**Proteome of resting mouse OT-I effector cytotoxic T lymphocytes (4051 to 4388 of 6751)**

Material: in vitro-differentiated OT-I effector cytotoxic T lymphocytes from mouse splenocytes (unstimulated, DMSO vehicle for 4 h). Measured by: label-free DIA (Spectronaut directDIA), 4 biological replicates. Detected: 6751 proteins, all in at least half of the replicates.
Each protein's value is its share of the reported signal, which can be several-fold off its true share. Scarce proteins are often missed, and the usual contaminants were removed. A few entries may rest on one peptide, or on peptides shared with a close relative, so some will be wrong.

ER membrane protein complex subunit 10 (Emc10) [Q3TAS6]: 7.6 ppm; NADH dehydrogenase [ubiquinone] 1 alpha subcomplex subunit 5 (Ndufa5) [Q9CPP6]: 7.6 ppm; CCR4-NOT transcription complex subunit 8 (Cnot8) [Q9D8X5]: 7.6 ppm; Kelch-like protein 25 (Klhl25) [Q8R2P1]: 7.6 ppm; Proline-rich protein 11 (Prr11) [Q8BHE0]: 7.6 ppm; Histone acetyltransferase p300 (Ep300) [B2RWS6]: 7.6 ppm; Brefeldin A-inhibited guanine nucleotide-exchange protein 3 (Arfgef3) [Q3UGY8]: 7.6 ppm; POU domain, class 2, transcription factor 1 (Pou2f1) [P25425]: 7.6 ppm; Dual specificity protein phosphatase 3 (Dusp3) [Q9D7X3]: 7.6 ppm; CCR4-NOT transcription complex subunit 7 (Cnot7) [Q60809]: 7.6 ppm; tRNA (adenine(58)-N(1))-methyltransferase catalytic subunit TRMT61A (Trmt61a) [Q80XC2]: 7.6 ppm; Zinc finger protein-like 1 (Zfpl1) [Q9DB43]: 7.6 ppm; Lysosomal phospholipase A and acyltransferase (Pla2g15) [Q8VEB4]: 7.6 ppm; MAD2L1-binding protein (Mad2l1bp) [Q9DCX1]: 7.5 ppm; E3 ubiquitin-protein transferase MAEA (Maea) [Q4VC33]: 7.5 ppm; Threonylcarbamoyl-AMP synthase (Yrdc) [Q3U5F4]: 7.5 ppm; ATP-dependent RNA helicase DDX55 (Ddx55) [Q6ZPL9]: 7.5 ppm; DNA-directed RNA polymerase III subunit RPC2 (Polr3b) [P59470]: 7.5 ppm; FUN14 domain-containing protein 2 (Fundc2) [Q9D6K8]: 7.5 ppm; Mothers against decapentaplegic homolog 4 (Smad4) [P97471]: 7.5 ppm; Anoctamin-10 (Ano10) [Q8BH79]: 7.5 ppm.
Syntaxin-6 (Stx6) [Q9JKK1]: 7.5 ppm; Oxaloacetate tautomerase Fahd2a, mitochondrial (Fahd2a) [Q3TC72]: 7.5 ppm; PAX-interacting protein 1 (Paxip1) [Q6NZQ4]: 7.5 ppm; Ethanolamine kinase 1 (Etnk1) [Q9D4V0]: 7.5 ppm; Arylsulfatase B (Arsb) [P50429]: 7.4 ppm; Sodium-coupled neutral amino acid symporter 1 (Slc38a1) [Q8K2P7]: 7.4 ppm; Rap guanine nucleotide exchange factor (GEF) 6 (B2RUJ6): 7.4 ppm; Rab9 effector protein with kelch motifs (Rabepk) [Q8VCH5]: 7.4 ppm; Inositol polyphosphate 1-phosphatase (Inpp1) [P49442]: 7.4 ppm; Dehydrogenase/reductase SDR family member 13 (Dhrs13) [Q5SS80]: 7.4 ppm; Cell death regulator Aven (Aven) [Q9D9K3]: 7.4 ppm; Ragulator complex protein LAMTOR3 (Lamtor3) [O88653]: 7.4 ppm; Ubinuclein-2 (Ubn2) [Q80WC1]: 7.4 ppm; Ribosome production factor 1 (Rpf1) [Q7TND5]: 7.4 ppm; WW domain-containing adapter protein with coiled-coil (Wac) [Q924H7]: 7.4 ppm; Tetratricopeptide repeat protein 4 (Ttc4) [Q8R3H9]: 7.4 ppm; Protein YIPF4 (Yipf4) [Q8C407]: 7.4 ppm; Microtubule-associated protein 1 light chain 3 beta (Map1lc3b) [Q9CQV6]: 7.4 ppm; Bcl-2-like protein 13 (Bcl2l13) [P59017]: 7.4 ppm; Ceramide synthase 5 (Cers5) [Q9D6K9]: 7.4 ppm; PHD finger protein 3 (Phf3) [B2RQG2]: 7.4 ppm.
CD27 antigen (Cd27) [P41272]: 7.3 ppm; Dolichyl-diphosphooligosaccharide--protein glycosyltransferase subunit TMEM258 (Tmem258) [P61166]: 7.3 ppm; MICOS complex subunit Mic25 (Chchd6) [Q91VN4]: 7.3 ppm; Microtubule-associated protein 6 (Map6) [Q7TSJ2]: 7.3 ppm; Vacuolar protein sorting-associated protein 18 homolog (Vps18) [Q8R307]: 7.3 ppm; Protein max (Max) [P28574]: 7.3 ppm; Dynactin subunit 6 (Dctn6) [Q9WUB4]: 7.3 ppm; GPN-loop GTPase 1 (Gpn1) [Q8VCE2]: 7.3 ppm; Rho GTPase-activating protein 27 (Arhgap27) [A2AB59]: 7.3 ppm; Adenine nucleotide translocase lysine N-methyltransferase (Antkmt) [Q501J2]: 7.3 ppm; DENN/MADD domain-containing 4A (Dennd4a) [E9Q8V6]: 7.3 ppm; Bcl-2-like protein 1 (Bcl2l1) [Q64373]: 7.3 ppm; Long-chain-fatty-acid--CoA ligase 1 (Acsl1) [P41216]: 7.3 ppm; Cyclin-K (Ccnk) [O88874]: 7.3 ppm; E3 ubiquitin-protein ligase TRIM32 (Trim32) [Q8CH72]: 7.3 ppm; Telomeric repeat-binding factor 2-interacting protein 1 (Terf2ip) [Q91VL8]: 7.3 ppm; Cleavage stimulation factor subunit 2 tau variant (Cstf2t) [Q8C7E9]: 7.3 ppm; Leukocyte receptor cluster member 8 homolog (Leng8) [Q8CBY3]: 7.2 ppm; Glycerophosphodiester phosphodiesterase 1 (Gde1) [Q9JL56]: 7.2 ppm; RAF proto-oncogene serine/threonine-protein kinase (Raf1) [Q99N57]: 7.2 ppm; rRNA-processing protein FCF1 homolog (Fcf1) [Q9CTH6]: 7.2 ppm.
N-acetyl-D-glucosamine kinase (Nagk) [Q9QZ08]: 7.2 ppm; Erlin-1 (Erlin1) [Q91X78]: 7.2 ppm; Transmembrane anterior posterior transformation protein 1 (Tapt1) [Q4VBD2]: 7.2 ppm; Protein phosphatase 1 regulatory subunit 21 (Ppp1r21) [Q3TDD9]: 7.2 ppm; Induced myeloid leukemia cell differentiation protein Mcl-1 homolog (Mcl1) [P97287]: 7.2 ppm; Inositol hexakisphosphate and diphosphoinositol-pentakisphosphate kinase 2 (Ppip5k2) [Q6ZQB6]: 7.2 ppm; ATP-binding cassette sub-family B member 10, mitochondrial (Abcb10) [Q9JI39]: 7.2 ppm; Selenoprotein S (Selenos) [Q9BCZ4]: 7.2 ppm; Thioredoxin-like protein 4A (Txnl4a) [P83877]: 7.2 ppm; D-aminoacyl-tRNA deacylase 1 (Dtd1) [Q9DD18]: 7.2 ppm; Bis(5'-adenosyl)-triphosphatase enpp4 (Enpp4) [Q8BTJ4]: 7.2 ppm; Large ribosomal subunit protein mL55 (Mrpl55) [Q9CZ83]: 7.2 ppm; NADH-ubiquinone oxidoreductase chain 1 (Mtnd1) [P03888]: 7.2 ppm; Palmitoyl-protein thioesterase ABHD10, mitochondrial (Abhd10) [Q6PE15]: 7.2 ppm; Cyclin-H (Ccnh) [Q61458]: 7.2 ppm; Trimethyllysine dioxygenase, mitochondrial (Tmlhe) [Q91ZE0]: 7.1 ppm; DNA-directed RNA polymerase I subunit RPA43 (Polr1f) [Q78WZ7]: 7.1 ppm; Adenylate cyclase type 7 (Adcy7) [P51829]: 7.1 ppm; Ribosyldihydronicotinamide dehydrogenase [quinone] (Nqo2) [Q9JI75]: 7.1 ppm; Double-stranded RNA-binding protein Staufen homolog 1 (Stau1) [Q9Z108]: 7.1 ppm; Zinc finger protein 800 (Znf800) [Q0VEE6]: 7.1 ppm.
Coiled-coil domain-containing protein 12 (Ccdc12) [Q8R344]: 7.1 ppm; Mapk-regulated corepressor-interacting protein 1 (Mcrip1) [Q3UGS4]: 7.1 ppm; Engulfment and cell motility protein 2 (Elmo2) [Q8BHL5]: 7.1 ppm; Tumor necrosis factor receptor superfamily member 4 (Tnfrsf4) [P47741]: 7.1 ppm; Syntaxin-5 (Stx5) [Q8K1E0]: 7.1 ppm; Plasmanylethanolamine desaturase 1 (Peds1) [Q99LQ7]: 7.1 ppm; Mitochondrial thiamine pyrophosphate carrier (Slc25a19) [Q9DAM5]: 7.1 ppm; Regulator of G-protein signaling 3 (Rgs3) [Q9DC04]: 7.1 ppm; Myc-associated zinc finger protein (Maz) [P56671]: 7.1 ppm; COP9 signalosome complex subunit 7b (Cops7b) [Q8BV13]: 7 ppm; Kinetochore protein Spc24 (Spc24) [Q9D083]: 7 ppm; Charged multivesicular body protein 4c (Chmp4c) [Q9D7F7]: 7 ppm; YTH domain-containing protein 1 (Ythdc1) [E9Q5K9]: 7 ppm; Replication termination factor 2 (Rtf2) [Q99K95]: 7 ppm; DEAH (Asp-Glu-Ala-His) box polypeptide 35 (A2ACQ1): 7 ppm; NADH dehydrogenase [ubiquinone] 1 alpha subcomplex subunit 11 (Ndufa11) [Q9D8B4]: 7 ppm; Centrosomal protein of 170 kDa protein B (Cep170b) [Q80U49]: 7 ppm; Menin (Men1) [O88559]: 7 ppm; TBC1 domain family member 10B (Tbc1d10b) [Q8BHL3]: 7 ppm; Small EDRK-rich factor 2 (Serf2) [P84102]: 7 ppm; NAD-dependent protein deacetylase sirtuin-1 (Sirt1) [Q923E4]: 7 ppm.
Gamma-glutamylcyclotransferase (Ggct) [Q9D7X8]: 7 ppm; Serine/threonine-protein kinase 38-like (Stk38l) [Q7TSE6]: 7 ppm; Terminal nucleotidyltransferase 4B (Tent4b) [Q68ED3]: 7 ppm; MICOS complex subunit MIC13 (Micos13) [Q8R404]: 7 ppm; Phosphatidylinositol 4-kinase type 2-alpha (Pi4k2a) [Q2TBE6]: 7 ppm; Tartrate-resistant acid phosphatase type 5 (Acp5) [Q05117]: 7 ppm; Large ribosomal subunit protein mL50 (Mrpl50) [Q8VDT9]: 7 ppm; Protein mono-ADP-ribosyltransferase PARP4 (Parp4) [E9PYK3]: 7 ppm; Serine/threonine-protein phosphatase 6 regulatory ankyrin repeat subunit A (Ankrd28) [Q505D1]: 6.9 ppm; SH2 domain-containing protein 3C (Sh2d3c) [Q9QZS8]: 6.9 ppm; Cytochrome c oxidase subunit 7C, mitochondrial (Cox7c) [P17665]: 6.9 ppm; HAUS augmin-like complex subunit 1 (Haus1) [Q8BHX1]: 6.9 ppm; Heat shock protein beta-1 (Hspb1) [P14602]: 6.9 ppm; 5'-AMP-activated protein kinase subunit beta-1 (Prkab1) [Q9R078]: 6.9 ppm; Interferon gamma (Ifng) [P01580]: 6.9 ppm; Dynein light chain Tctex-type 1 (Dynlt1) [P51807]: 6.9 ppm; DNA replication complex GINS protein SLD5 (Gins4) [Q99LZ3]: 6.9 ppm; BRCA1-associated protein (Brap) [Q99MP8]: 6.9 ppm; Inositol 1,4,5-trisphosphate-gated calcium channel ITPR2 (Itpr2) [Q9Z329]: 6.9 ppm; Single-strand selective monofunctional uracil DNA glycosylase (Smug1) [Q6P5C5]: 6.9 ppm; BCL-6 corepressor (Bcor) [Q8CGN4]: 6.9 ppm.
Dual specificity tyrosine-phosphorylation-regulated kinase 1A (Dyrk1a) [Q61214]: 6.9 ppm; GPALPP motifs-containing protein 1 (Gpalpp1) [Q69ZC8]: 6.9 ppm; Transmembrane protein 126A (Tmem126a) [Q9D8Y1]: 6.9 ppm; Malonyl-CoA-acyl carrier protein transacylase, mitochondrial (Mcat) [Q8R3F5]: 6.8 ppm; Mitochondrial potassium channel (Ccdc51) [Q3URS9]: 6.8 ppm; Hyccin (Hycc1) [Q6P9N1]: 6.8 ppm; Translation machinery-associated protein 16 (Tma16) [Q9CR02]: 6.8 ppm; Retinoic acid receptor RXR-beta (Rxrb) [P28704]: 6.8 ppm; NTF2-related export protein 1 (Nxt1) [Q9QZV9]: 6.8 ppm; Homeobox protein cut-like 1 (Cux1) [P53564]: 6.8 ppm; Cyclin-dependent kinase 17 (Cdk17) [Q8K0D0]: 6.8 ppm; Dymeclin (Dym) [Q8CHY3]: 6.8 ppm; Activating signal cointegrator 1 complex subunit 2 (Ascc2) [Q91WR3]: 6.8 ppm; Transmembrane protein 87A (Tmem87a) [Q8BXN9]: 6.8 ppm; Tyrosyl-DNA phosphodiesterase 2 (Tdp2) [Q9JJX7]: 6.8 ppm; N-alpha-acetyltransferase 20 (Naa20) [P61600]: 6.8 ppm; Beclin-1 (Becn1) [O88597]: 6.8 ppm; NADH dehydrogenase [ubiquinone] 1 alpha subcomplex subunit 3 (Ndufa3) [Q9CQ91]: 6.7 ppm; DnaJ homolog subfamily C member 15 (Dnajc15) [Q78YY6]: 6.7 ppm; Mitogen-activated protein kinase kinase kinase 1 (Map3k1) [P53349]: 6.7 ppm; Integrin beta-3 (Itgb3) [O54890]: 6.7 ppm.
COMM domain-containing protein 10 (Commd10) [Q8JZY2]: 6.7 ppm; mRNA decay activator protein ZFP36L2 (Zfp36l2) [P23949]: 6.7 ppm; Advillin (Avil) [O88398]: 6.7 ppm; Mediator of RNA polymerase II transcription subunit 10 (Med10) [Q9CXU0]: 6.7 ppm; Hepatoma-derived growth factor-related protein 3 (Hdgfl3) [Q9JMG7]: 6.7 ppm; NEDD4 family-interacting protein 1 (Ndfip1) [Q8R0W6]: 6.7 ppm; Cell division control protein 45 homolog (Cdc45) [Q9Z1X9]: 6.7 ppm; Cytochrome c oxidase subunit 1 (Mtco1) [P00397]: 6.7 ppm; Mitogen-activated protein kinase 7 (Mapk7) [Q9WVS8]: 6.7 ppm; Complex I assembly factor TIMMDC1, mitochondrial (Timmdc1) [Q8BUY5]: 6.7 ppm; Trafficking protein particle complex subunit 2-like protein (Trappc2l) [Q9JME7]: 6.7 ppm; V-type proton ATPase subunit S1 (Atp6ap1) [Q9R1Q9]: 6.6 ppm; Prenylcysteine oxidase 1 (Pcyox1) [Q9CQF9]: 6.6 ppm; Regulator of G-protein signaling 19 (Rgs19) [Q9CX84]: 6.6 ppm; Kinetochore protein Nuf2 (Nuf2) [Q99P69]: 6.6 ppm; Transmembrane protein 256 (Tmem256) [Q5F285]: 6.6 ppm; GTPase KRas (Kras) [P32883]: 6.6 ppm; Acyl-coenzyme A thioesterase 2, mitochondrial (Acot2) [Q9QYR9]: 6.6 ppm; L-xylulose reductase (Dcxr) [Q91X52]: 6.6 ppm; Small ribosomal subunit protein uS3m (Mrps24) [Q9CQV5]: 6.6 ppm; 2-iminobutanoate/2-iminopropanoate deaminase (Rida) [P52760]: 6.6 ppm.
Ubiquitin-conjugating enzyme E2 A (Ube2a) [Q9Z255]: 6.6 ppm; Splicing factor, arginine/serine-rich 19 (Scaf1) [Q5U4C3]: 6.6 ppm; Interferon-related developmental regulator 2 (Ifrd2) [Q9D8U0]: 6.6 ppm; Integrator complex assembly factor WDR73 (Wdr73) [Q9CWR1]: 6.6 ppm; Piezo-type mechanosensitive ion channel component 1 (Piezo1) [E2JF22]: 6.6 ppm; BTB/POZ domain-containing protein KCTD12 (Kctd12) [Q6WVG3]: 6.6 ppm; Ubiquitin carboxyl-terminal hydrolase MINDY-3 (Mindy3) [Q9CV28]: 6.6 ppm; Reticulophagy regulator 3 (Retreg3) [Q9CQV4]: 6.6 ppm; Pterin-4-alpha-carbinolamine dehydratase 2 (Pcbd2) [Q9CZL5]: 6.5 ppm; WD repeat-containing protein 91 (Wdr91) [Q7TMQ7]: 6.5 ppm; Nuclear speckle splicing regulatory protein 1 (Nsrp1) [Q5NCR9]: 6.5 ppm; TOX high mobility group box family member 4 (Tox4) [Q8BU11]: 6.5 ppm; E3 ubiquitin-protein ligase RNF123 (Rnf123) [Q5XPI3]: 6.5 ppm; Cytochrome c oxidase assembly protein COX20, mitochondrial (Cox20) [Q9D7J4]: 6.5 ppm; Centromere protein F (Cenpf) [E9Q3P4]: 6.5 ppm; Epithelial-stromal interaction protein 1 (Epsti1) [Q8VDI1]: 6.5 ppm; Ectonucleoside triphosphate diphosphohydrolase 5 (Entpd5) [Q9WUZ9]: 6.5 ppm; Coiled-coil domain-containing protein 69 (Ccdc69) [Q3TCJ8]: 6.5 ppm; Ribonuclease P protein subunit p38 (Rpp38) [Q80UU2]: 6.5 ppm; 2-methoxy-6-polyprenyl-1,4-benzoquinol methylase, mitochondrial (Coq5) [Q9CXI0]: 6.5 ppm; Myeloid-associated differentiation marker (Myadm) [O35682]: 6.5 ppm.
COMM domain-containing protein 4 (Commd4) [Q9CQ02]: 6.4 ppm; Probable ribosome biogenesis protein RLP24 (Rsl24d1) [Q99L28]: 6.4 ppm; Prenylcysteine oxidase 1-like (Pcyox1l) [Q8C7K6]: 6.4 ppm; E3 ubiquitin-protein ligase RNF13 (Rnf13) [O54965]: 6.4 ppm; U6 snRNA-associated Sm-like protein LSm5 (Lsm5) [P62322]: 6.4 ppm; von Hippel-Lindau disease tumor suppressor (Vhl) [P40338]: 6.4 ppm; Vacuolar protein sorting-associated protein 37B (Vps37b) [Q8R0J7]: 6.4 ppm; NADH dehydrogenase [ubiquinone] iron-sulfur protein 6, mitochondrial (Ndufs6) [P52503]: 6.4 ppm; 2-oxoglutarate and iron-dependent oxygenase domain-containing protein 3 (Ogfod3) [Q9D136]: 6.4 ppm; 3-oxoacyl-[acyl-carrier-protein] synthase, mitochondrial (Oxsm) [Q9D404]: 6.4 ppm; MAU2 chromatid cohesion factor homolog (Mau2) [Q9D2X5]: 6.4 ppm; NF-kappa-B-repressing factor (Nkrf) [Q8BY02]: 6.4 ppm; Large ribosomal subunit protein mL53 (Mrpl53) [Q9D1H8]: 6.4 ppm; GRB2-related adapter protein (Grap) [Q9CX99]: 6.4 ppm; Lymphotoxin-alpha (Lta) [P09225]: 6.4 ppm; Uracil phosphoribosyltransferase homolog (Uprt) [B1AVZ0]: 6.4 ppm; Phospholipase A and acyltransferase 3 (Plaat3) [Q8R3U1]: 6.4 ppm; Protein O-glucosyltransferase 1 (Poglut1) [Q8BYB9]: 6.4 ppm; Endoplasmic reticulum-Golgi intermediate compartment protein 3 (Ergic3) [Q9CQE7]: 6.4 ppm; Ethanolaminephosphotransferase 1 (Selenoi) [Q80TA1]: 6.4 ppm; TBC1 domain family member 2B (Tbc1d2b) [Q3U0J8]: 6.3 ppm.
ADP-ribosylation factor-related protein 1 (Arfrp1) [Q8BXL7]: 6.3 ppm; Vacuolar protein sorting-associated protein 26C (Vps26c) [O35075]: 6.3 ppm; Protein deacetylase HDAC6 (Hdac6) [Q9Z2V5]: 6.3 ppm; AT-rich interactive domain-containing protein 1B (Arid1b) [E9Q4N7]: 6.3 ppm; Ras-related protein Rab-19 (Rab19) [P35294]: 6.3 ppm; NADH dehydrogenase [ubiquinone] iron-sulfur protein 5 (Ndufs5) [Q99LY9]: 6.3 ppm; Serine/threonine-protein phosphatase 4 regulatory subunit 3B (Ppp4r3b) [Q922R5]: 6.3 ppm; Multivesicular body subunit 12A (Mvb12a) [Q78HU3]: 6.3 ppm; Ubiquitin-conjugating enzyme E2 variant 2 (Ube2v2) [Q9D2M8]: 6.3 ppm; AT-rich interactive domain-containing protein 2 (Arid2) [E9Q7E2]: 6.3 ppm; ADP-ribosylation factor-like protein 6-interacting protein 6 (Arl6ip6) [Q8BH07]: 6.3 ppm; Oxysterol-binding protein-related protein 9 (Osbpl9) [A2A8Z1]: 6.3 ppm; Aftiphilin (Aftph) [Q80WT5]: 6.3 ppm; 2-(3-amino-3-carboxypropyl)histidine synthase subunit 1 (Dph1) [Q5NCQ5]: 6.3 ppm; Autophagy protein 5 (Atg5) [Q99J83]: 6.3 ppm; GPI-anchor transamidase component PIGU (Pigu) [Q8K358]: 6.3 ppm; Diphthine methyltransferase (Dph7) [Q9CYU6]: 6.2 ppm; Dynactin subunit 5 (Dctn5) [Q9QZB9]: 6.2 ppm; Riboflavin kinase (Rfk) [Q8CFV9]: 6.2 ppm; G patch domain-containing protein 4 (Gpatch4) [Q3TFK5]: 6.2 ppm; Protein-associating with the carboxyl-terminal domain of ezrin (Scyl3) [Q9DBQ7]: 6.2 ppm.
Derlin-2 (Derl2) [Q8BNI4]: 6.2 ppm; Zinc finger protein 608 (Znf608) [Q56A10]: 6.2 ppm; Upstream stimulatory factor 1 (Usf1) [Q61069]: 6.2 ppm; PHD finger protein 10 (Phf10) [Q9D8M7]: 6.2 ppm; Centrosomal protein of 162 kDa (Cep162) [Q6ZQ06]: 6.2 ppm; ER membrane protein complex subunit 6 (Emc6) [Q9CQW0]: 6.2 ppm; Zinc finger CCCH type-containing 7B (Zc3h7b) [F8VPP8]: 6.2 ppm; Histone H3.3C (H3-5/H3-3a) [P02301]: 6.2 ppm; Ribosomal protein S6 kinase beta-2 (Rps6kb2) [Q9Z1M4]: 6.2 ppm; Neutrophil cytosol factor 1 (Ncf1) [Q09014]: 6.2 ppm; WD repeat-containing protein 11 (Wdr11) [Q8K1X1]: 6.2 ppm; Large ribosomal subunit protein mL48 (Mrpl48) [Q8JZS9]: 6.2 ppm; Protein cornichon homolog 4 (Cnih4) [Q9CX13]: 6.2 ppm; Syndetin (Vps50) [Q8CI71]: 6.1 ppm; Large ribosomal subunit protein eL37 (Rpl37) [Q9D823]: 6.1 ppm; RILP-like protein 2 (Rilpl2) [Q99LE1]: 6.1 ppm; Protein FAM133B (Fam133b) [Q9CVI2]: 6.1 ppm; Guanine nucleotide-binding protein G(I)/G(S)/G(O) subunit gamma-12 (Gng12) [Q9DAS9]: 6.1 ppm; NFATC2-interacting protein (Nfatc2ip) [O09130]: 6.1 ppm; UAP56-interacting factor (Fyttd1) [Q91Z49]: 6.1 ppm; Kinesin family member 13B (A0A286YCV9): 6.1 ppm.
NAD kinase 2, mitochondrial (Nadk2) [Q8C5H8]: 6.1 ppm; Peroxisomal acyl-coenzyme A oxidase 1 (Acox1) [Q9R0H0]: 6.1 ppm; Protein LLP homolog (Llph) [Q9D945]: 6.1 ppm; WD repeat domain phosphoinositide-interacting protein 2 (Wipi2) [Q80W47]: 6 ppm; Mediator of RNA polymerase II transcription subunit 30 (Med30) [Q9CQI9]: 6 ppm; Signal-transducing adaptor protein 1 (Stap1) [Q9JM90]: 6 ppm; Serine incorporator 3 (Serinc3) [Q9QZI9]: 6 ppm; Fibroleukin (Fgl2) [P12804]: 6 ppm; TAF5-like RNA polymerase II p300/CBP-associated factor-associated factor 65 kDa subunit 5L (Taf5l) [Q91WQ5]: 6 ppm; Cold-inducible RNA-binding protein (Cirbp) [P60824]: 6 ppm; Vacuolar protein sorting-associated protein 4A (Vps4a) [Q8VEJ9]: 6 ppm; Abl interactor 2 (Abi2) [P62484]: 6 ppm; Chromodomain Y-like protein (Cdyl) [Q9WTK2]: 6 ppm; Bromodomain-containing protein 3 (Brd3) [Q8K2F0]: 6 ppm; Ubiquinone biosynthesis protein COQ9, mitochondrial (Coq9) [Q8K1Z0]: 6 ppm; 11-beta-hydroxysteroid dehydrogenase 1 (Hsd11b1) [P50172]: 6 ppm; Survival motor neuron protein (Smn1) [P97801]: 6 ppm; ADP-ribose pyrophosphatase, mitochondrial (Nudt9) [Q8BVU5]: 6 ppm; Torsin-2A (Tor2a) [Q8R1J9]: 6 ppm; SLAIN motif-containing protein 2 (Slain2) [Q8CI08]: 6 ppm; Proteasome assembly chaperone 4 (Psmg4) [P0C7N9]: 5.9 ppm.
MLV-related proviral Env polyprotein (P10404): 5.9 ppm; GATOR2 complex protein MIOS (Mios) [Q8VE19]: 5.9 ppm; Histone deacetylase 3 (Hdac3) [O88895]: 5.9 ppm; Phosphoribosyl pyrophosphate synthetase 1-like 1 (Prps1l1) [Q8C5R8]: 5.9 ppm; SR-related and CTD-associated factor 8 (Scaf8) [Q6DID3]: 5.9 ppm; Protein ZNRD2 (Znrd2) [P56873]: 5.9 ppm; Upstream-binding protein 1 (Ubp1) [Q811S7]: 5.9 ppm; DNA repair protein RAD51 homolog 1 (Rad51) [Q08297]: 5.9 ppm; Xaa-Pro aminopeptidase 3 (Xpnpep3) [B7ZMP1]: 5.9 ppm; Geranylgeranyl transferase type-2 subunit beta (Rabggtb) [P53612]: 5.9 ppm; Xyloside xylosyltransferase 1 (Xxylt1) [Q3U4G3]: 5.9 ppm; Mitotic-spindle organizing protein 2 (Mzt2) [Q9CQ25]: 5.9 ppm; Integrator complex assembly factor BRAT1 (Brat1) [Q8C3R1]: 5.9 ppm; Fos-related antigen 2 (Fosl2) [P47930]: 5.9 ppm; Meiosis regulator and mRNA stability factor 1 (Marf1) [Q8BJ34]: 5.9 ppm; PDZ and LIM domain protein 5 (Pdlim5) [Q8CI51]: 5.9 ppm; TNF receptor-associated factor 1 (Traf1) [P39428]: 5.9 ppm; Pantothenate kinase 2, mitochondrial (Pank2) [Q7M753]: 5.9 ppm; Arginyl-tRNA--protein transferase 1 (Ate1) [Q9Z2A5]: 5.9 ppm; Single-stranded DNA-binding protein 3 (Ssbp3) [Q9D032]: 5.9 ppm; Sister chromatid cohesion protein DCC1 (DSCC1) [Q14AI0]: 5.9 ppm.
Protein FAM169B (Fam169b) [Q8CHT6]: 5.9 ppm; Mitochondrial inner membrane protein OXA1L (Oxa1l) [Q8BGA9]: 5.9 ppm; Tudor domain-containing protein 3 (Tdrd3) [Q91W18]: 5.9 ppm; Interleukin-4 receptor subunit alpha (Il4r) [P16382]: 5.9 ppm; Regulator of MON1-CCZ1 complex (Rmc1) [Q8VC42]: 5.8 ppm; Esterase OVCA2 (Ovca2) [Q9D7E3]: 5.8 ppm; Heparan N-sulfatase (Sgsh) [Q9EQ08]: 5.8 ppm; Ras association (RalGDS/AF-6) and pleckstrin homology domains 1 (Raph1) [F2Z3U3]: 5.8 ppm; ADP-ribosylation factor-binding protein GGA2 (Gga2) [Q6P5E6]: 5.8 ppm; NFX1-type zinc finger-containing protein 1 (Znfx1) [Q8R151]: 5.8 ppm; Transmembrane emp24 domain-containing protein 3 (Tmed3) [Q78IS1]: 5.8 ppm; [Pyruvate dehydrogenase [acetyl-transferring]]-phosphatase 2, mitochondrial (Pdp2) [Q504M2]: 5.8 ppm; Adenylate kinase isoenzyme 6 (Ak6) [Q8VCP8]: 5.8 ppm; MCG120108, isoform CRA_a (Rsbn1l) [D3Z0K6]: 5.8 ppm; Sin3 histone deacetylase corepressor complex component SDS3 (Suds3) [Q8BR65]: 5.8 ppm; Core histone macro-H2A.2 (Macroh2a2) [Q8CCK0]: 5.8 ppm; Adapter molecule crk (Crk) [Q64010]: 5.8 ppm; DENN domain-containing protein 1C (Dennd1c) [Q8CFK6]: 5.8 ppm; Non-structural maintenance of chromosomes element 4 (Nsmce4a) [G3XA30]: 5.7 ppm; Peroxisomal trans-2-enoyl-CoA reductase (Pecr) [Q99MZ7]: 5.7 ppm; Cytochrome c oxidase subunit NDUFA4 (Ndufa4) [Q62425]: 5.7 ppm.
ATP-dependent RNA helicase DHX58 (Dhx58) [Q99J87]: 5.7 ppm; rRNA-processing protein UTP23 homolog (Utp23) [Q9CX11]: 5.7 ppm; Peroxisomal ATPase PEX1 (Pex1) [Q5BL07]: 5.7 ppm; Prostaglandin E synthase 2 (Ptges2) [Q8BWM0]: 5.7 ppm; Protein EVI2B (Evi2b) [Q8VD58]: 5.7 ppm; Otogelin (Otog) [O55225]: 5.7 ppm; Serine/Arginine-related protein 53 (Rsrc1) [Q9DBU6]: 5.7 ppm; Zinc transporter SLC39A7 (Slc39a7) [Q31125]: 5.7 ppm; Cell division cycle-associated protein 3 (Cdca3) [Q99M54]: 5.7 ppm; Golgi pH regulator (Gpr89) [Q8BS95]: 5.7 ppm; Protein CutA (Cuta) [Q9CQ89]: 5.7 ppm; Mitochondrial intermediate peptidase (Mipep) [A6H611]: 5.7 ppm; DnaJ homolog subfamily C member 24 (Dnajc24) [Q91ZF0]: 5.7 ppm; SUZ RNA-binding domain-containing (Szrd1) [Q6NXN1]: 5.7 ppm; Microtubule-associated protein RP/EB family member 2 (Mapre2) [Q8R001]: 5.7 ppm; HMG box transcription factor BBX (Bbx) [Q8VBW5]: 5.7 ppm; NHL repeat-containing protein 3 (Nhlrc3) [Q8CCH2]: 5.7 ppm; Protein unc-119 homolog A (Unc119) [Q9Z2R6]: 5.7 ppm; Cytoskeleton-associated protein 4 (Ckap4) [Q8BMK4]: 5.6 ppm; C2 domain-containing protein 5 (C2cd5) [Q7TPS5]: 5.6 ppm; Cell division cycle protein 20 homolog (Cdc20) [Q9JJ66]: 5.6 ppm.
Beta-1,4-galactosyltransferase 1 (B4galt1) [P15535]: 5.6 ppm; Methylmalonyl-CoA mutase, mitochondrial (Mmut) [P16332]: 5.6 ppm.